== Spermatogenesis associated serine rich 2 (SPATS2), Chlorocebus sabaeus ==

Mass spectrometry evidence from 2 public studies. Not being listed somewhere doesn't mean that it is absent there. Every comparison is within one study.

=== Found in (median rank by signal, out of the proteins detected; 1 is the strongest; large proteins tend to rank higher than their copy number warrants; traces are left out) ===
- Vero E6 cells (Chlorocebus sabaeus with Severe acute respiratory syndrome coronavirus 2) [#3400 of 6100 (1 study)]
- Vero E6 cells [#3600 of 6100 (1 study)]
- COS-7 cells [#4500 of 7900 (1 study)]